== Ciao2b Cytosolic iron-sulfur assembly component 2B, Mus musculus [Q9D187] ==

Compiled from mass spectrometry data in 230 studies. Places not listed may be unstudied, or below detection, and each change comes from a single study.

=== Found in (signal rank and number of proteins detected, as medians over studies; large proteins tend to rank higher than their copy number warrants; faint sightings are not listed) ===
  metaphase II oocytes — #560 of 1600 (1 study)
  oocytes and preimplantation embryos — #730 of 2600 (1 study)
  3T3-L1 adipocytes — #780 of 3000 (1 study)
  1-cell embryo — #680 of 2000 (2 studies, 600 to 750)
  germinal vesicle oocytes — #620 of 1600 (1 study)
  2-cell embryo — #700 of 1800 (2 studies, 580 to 830)
  MII oocytes — #1200 of 5200 (3 studies, 810 to 2500)
  full-grown oocytes — #790 of 2200 (1 study)
  oocytes — #940 of 2800 (6 studies, 380 to 1300)
  4-cell embryo — #890 of 2000 (3 studies, 630 to 1300)
  morula — #1200 of 3500 (2 studies, 860 to 1500)
  8-cell embryo — #890 of 1900 (4 studies, 620 to 1400)
  late 2-cell embryo — #1500 of 5200 (2 studies, 1000 to 2000)
  pancreatic cancer organoids — #1500 of 5100 (1 study)
  small cell lung cancer cells — #1600 of 5700 (1 study)
  CD4+ T cells — #1700 of 5600 (3 studies, 1600 to 3100)
  renal proximal tubule cells — #1000 of 2000 (1 study)
  late 1-cell embryo — #1800 of 5200 (2 studies, 1200 to 2400)
  BMA3.1A7 cells — #1900 of 5500 (1 study)
  blastocyst — #1700 of 4300 (4 studies, 1400 to 3300)
  C2C12 myotubes — #2000 of 5300 (2 studies, 580 to 3500)
  peritoneal macrophages — #2300 of 6800 (1 study)
  bEnd.3 cells — #2100 of 5300 (2 studies, 1600 to 2500)
  mammary tumor cells — #1500 of 2700 (1 study)
  cerebral cortex — #2400 of 7000 (3 studies, 1900 to 3300)
  Ba/F3 cells — #2000 of 4900 (3 studies, 2000 to 2400)
  MIN6 cells — #1600 of 3000 (1 study)
  pancreatic cancer cells — #2500 of 7100 (1 study)
  embryonic cerebral cortex — #2200 of 5300 (1 study)
  glomerulus — #2700 of 7400 (2 studies, 1300 to 4000)
  mast cells — #2600 of 6600 (1 study)
  CD8+ T cells — #2600 of 6100 (8 studies, middle half 2300 to 2700)
  immortalized bone marrow-derived macrophages — #2200 of 4400 (5 studies, 1900 to 3500)
  intestine — #2900 of 7800 (2 studies, 2700 to 3200)
  spermatocytes — #2800 of 7000 (1 study)
  spermatogonia — #2600 of 5900 (2 studies, 2000 to 3300)
  splenic red pulp macrophages — #2800 of 6400 (1 study)
  lung adenocarcinoma cells — #2600 of 5500 (1 study)
  bone marrow-derived dendritic cells — #2000 of 3200 (1 study)
  retinal progenitor cells — #2400 of 4700 (1 study)
  spleen T cells — #2000 of 3300 (1 study)
  T cells — #2900 of 6800 (2 studies, 2800 to 3000)
  iKras PDAC cells — #2500 of 5100 (1 study)
  Hoxb8 progenitor cells — #2500 of 4800 (1 study)
  cytotoxic T cells — #3000 of 6700 (4 studies, 2200 to 3300)
  MutuDC cells — #2900 of 6400 (1 study)
  thymus — #3200 of 7800 (3 studies, 2200 to 3400)
  intestinal crypts — #2300 of 4100 (1 study)
  pluripotent stem cells — #3100 of 7000 (1 study)
  hepatocytes — #2700 of 5300 (2 studies, 1400 to 4000)
  brain — #3200 of 7500 (7 studies, 1500 to 6900)
  gonadal white adipocytes — #3300 of 7600 (1 study)
  cardiac outflow tract — #3000 of 6200 (1 study)
  embryonic stem cells — #2700 of 4900 (21 studies, middle half 2400 to 2900)
  muscle stem cells — #3200 of 6900 (1 study)
  RAW264.7 cells — #2800 of 5300 (3 studies, 2400 to 3200)
  bone marrow pro/pre-B cells — #2500 of 4200 (1 study)
  hypothalamus — #3100 of 6300 (2 studies, 2800 to 3300)
  lung tumor — #2700 of 5000 (2 studies, 2200 to 3200)
  BV-2 cells — #3100 of 6100 (4 studies, 1400 to 3600)
  skin fibroblasts — #2900 of 5400 (1 study)
  liver — #3000 of 5700 (25 studies, middle half 2300 to 3400)
  NIH-3T3 cells — #3100 of 5800 (4 studies, 2100 to 4100)
  AML cells — #3000 of 5600 (1 study)
  blood progenitor cells — #3700 of 8300 (1 study)
  kidney — #3500 of 7300 (6 studies, 2900 to 5200)
  dentate gyrus — #2800 of 4700 (1 study)
  NCU10K cells — #2500 of 3600 (1 study)
  proximal colon — #3200 of 5900 (1 study)
  back skin — #2500 of 3600 (1 study)
  ileum — #3300 of 6100 (1 study)
  bone marrow-derived macrophages — #3300 of 6200 (3 studies, 2200 to 3400)
  olfactory bulb — #3000 of 5200 (2 studies, 2500 to 3600)
  Hepa 1-6 cells — #3700 of 7800 (1 study)
  hematopoietic progenitor cells — #3500 of 6600 (1 study)
  γδT17 cells — #3300 of 6100 (1 study)
  nucleus accumbens — #3100 of 5400 (1 study)
  colon epithelial cells — #2900 of 4700 (1 study)
  round spermatids — #3400 of 6100 (2 studies, 3200 to 3600)
  Pfa1 cells — #2800 of 4100 (1 study)
  LM3 cells — #3300 of 5800 (1 study)
  femur — #3400 of 6200 (1 study)
  heart — #3000 of 4700 (5 studies, 2800 to 3500)
  CGR8 cells — #3400 of 6000 (1 study)
  AML12 cells — #2800 of 4100 (3 studies, 1100 to 3300)
  pancreas — #3800 of 7400 (2 studies, 3000 to 4600)
  distal colon — #3400 of 6000 (1 study)
  cortical cultures (Mus musculus with Human alphaherpesvirus 1) — #2800 of 4100 (1 study)
  mIMCD-3 cells — #3200 of 5100 (2 studies, 2600 to 3700)
  preCFU-E bone marrow progenitors — #3000 of 4400 (1 study)
  retina — #3400 of 5800 (1 study)
  cortical cultures — #2900 of 4200 (1 study)
  cerebellum — #3600 of 6300 (4 studies, 2400 to 4700)
  microglia — #3600 of 6500 (4 studies, 2200 to 4600)
  posterior presomitic mesoderm — #3900 of 7400 (1 study)
  anterior presomitic mesoderm — #3900 of 7500 (1 study)
  gastruloids — #3400 of 5500 (1 study)
  hippocampus — #3700 of 6800 (10 studies, middle half 3600 to 4700)
  somites — #3900 of 7500 (1 study)
  embryonic fibroblasts — #3200 of 4600 (9 studies, middle half 2200 to 3600)
  spinal cord stem cell cultures — #4100 of 7700 (1 study)
  lung — #3800 of 6600 (5 studies, 2400 to 4600)
  fibroblasts — #3800 of 6400 (2 studies, 3000 to 4600)
  subcutaneous white adipose tissue — #3900 of 6900 (2 studies, 3000 to 4900)
  ovary — #4000 of 6900 (2 studies, 3800 to 4200)
  small intestine — #4000 of 6900 (1 study)
  forearm bone — #3900 of 6400 (1 study)
  spleen — #4400 of 8200 (6 studies, 3500 to 5400)
  IMG microglial cells — #4500 of 8100 (1 study)
  cortical neurons — #3800 of 6000 (3 studies, 2600 to 4800)
  pancreatic islets — #4200 of 7200 (2 studies, 3900 to 4500)
  E0771 cells — #3900 of 6000 (1 study)
  head — #3800 of 5800 (1 study)
  stomach — #4500 of 8000 (2 studies)
  pelvis — #4000 of 6100 (1 study)
  colon — #4900 of 8800 (3 studies, 4700 to 5000)
  visceral adipose tissue — #4200 of 6300 (2 studies, 2500 to 5800)
  kidney tubules — #4200 of 6600 (1 study)
  spinal cord macrophages — #4800 of 8400 (1 study)
  brown adipose tissue — #4400 of 7000 (2 studies, 3500 to 5400)
  dorsal root ganglion — #5200 of 8800 (2 studies, 4300 to 6100)
  intestinal epithelial cells — #4900 of 7300 (1 study)
  B cells — #5000 of 7500 (1 study)
  testis — #5400 of 8400 (3 studies, 2800 to 7000)
  kidney glomerulus — #5500 of 8800 (1 study)
  subcutaneous adipose tissue — #6000 of 8700 (1 study)

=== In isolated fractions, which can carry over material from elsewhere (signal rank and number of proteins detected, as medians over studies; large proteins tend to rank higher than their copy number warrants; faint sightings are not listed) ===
  bone marrow, cytoplasm — #2100 of 8000 (1 study)

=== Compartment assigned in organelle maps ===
  cytosol — E14TG2a cells

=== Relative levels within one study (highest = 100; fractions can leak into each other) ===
  late 2-cell embryo 100, late 1-cell embryo 90, MII oocytes 85, 4-cell embryo 80, down to blastocyst 24
  fractions of neural stem cells: cytosol 100, whole 50, nucleus 17

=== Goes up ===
  primary B cells from mouse lymph nodes | activated vs naive | 13-fold (n=3)
  B cells purified from lymph nodes of adult C57BL/6 mice | anti-CD40 (40 h) vs naive | 1.7-fold (n=3)
  B cells purified from lymph nodes of adult C57BL/6 mice | anti-CD40 + IL-4 (40 h) vs naive | 2.2-fold (n=3)
  B cells purified from lymph nodes of adult C57BL/6 mice | anti-IgM (40 h) vs naive | 2.7-fold (n=3)
  B cells purified from lymph nodes of adult C57BL/6 mice | anti-IgM + anti-CD40 (40 h) vs naive | 2.6-fold (n=3); this study has 2 more such comparisons
  mouse embryonic fibroblasts and early iPSC colonies during reprogramming with Yamanaka factors | day 3 vs day 0 of reprogramming, CYLD-deficient | quantified only in KO day 3 (n=3)
  immortalized mouse macrophages with CRISPR MARCKS knockout | LPS (6 h) vs untreated, in MARCKS knockout cells | 2.1-fold (n=3)
  immortalized mouse macrophages with CRISPR MARCKS knockout | LPS (24 h) vs untreated, in MARCKS knockout cells | 1.8-fold (n=3)
  liver of male C57BL/6 mice | NPLC0393 vs no NPLC0393, both with CCl4 | 1.5-fold (n=3)
  quiescent primary lung fibroblasts from mice, grown to confluence in culture | 32 °C vs 37 °C, both in 350 mOsm/l medium | 1.3-fold (n=2)
  oocytes isolated from mouse ovaries | postnatal day 21 vs day 15 | 1.7-fold (n=6)

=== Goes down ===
  CD19+ B cells sorted from lymph nodes of adult C57BL/6 mice | LPS and IL-4 (24 h) vs naive | quantified only in naive (n=3)
  blastocysts from C57BL/6J female x PWK/PhJ male mice, cultured in vitro from 8-cell embryos vs full-grown oocytes of C57BL/6J female mice | blastocyst vs full-grown oocyte | 3.2-fold (n=2)
  brain of C57BL/6J mice | 4 weeks vs 1 week of age | 2-fold (n=9)
  C2C12 mouse myotubes | sorafenib vs DMSO | 1.5-fold (n=3)
  mouse embryonic fibroblasts and early iPSC colonies during reprogramming with Yamanaka factors | CYLD-deficient vs wild-type, day 3 of reprogramming | 1.5-fold (n=3)
  mouse embryonic stem cell-derived gastruloids | 96 h vs 0 h | 1.5-fold (n=3)
  mouse Hepa1-6 hepatoma cells | 6-AN/Cys@ZIF-8 (24 h) vs untreated | 1.7-fold (n=4)
  mouse NIH/3T3 fibroblasts | cycloheximide vs control | 1.6-fold (n=4)
  primary hepatocytes isolated from liver of adult male C57BL/6NTac mice and 2D-cultured vs liver of adult male C57BL/6NTac mice | 24 h 2D culture of primary hepatocytes vs whole liver | 2.8-fold (n=8)
  small intestinal crypts of young mice | dietary restriction vs ad libitum feeding | 1.6-fold (n=4)

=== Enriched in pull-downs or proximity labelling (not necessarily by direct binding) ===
  anti-HA lysosome immunoprecipitates from mouse Neuro-2a neuroblastoma cells | TMEM192-3xHA anti-HA LysoIP vs untagged background, cells without human APOE | 7.8-fold (n=3)
  anti-HA lysosome immunoprecipitates from mouse Neuro-2a neuroblastoma cells | TMEM192-3xHA anti-HA LysoIP vs untagged background, cells expressing human APOE4 | 440-fold (n=3)

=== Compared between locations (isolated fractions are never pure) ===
  Mus musculus | dorsal spinal cord vs dorsal root ganglia | 2.1-fold lower (n=6)
  mouse neural stem cells | nucleus vs whole cell input | 3-fold lower (n=4)
  mouse neural stem cells | nucleus vs cytosol | 6.1-fold lower (n=4)
  Mus musculus | thymus vs spleen | 1.5-fold higher (n=3)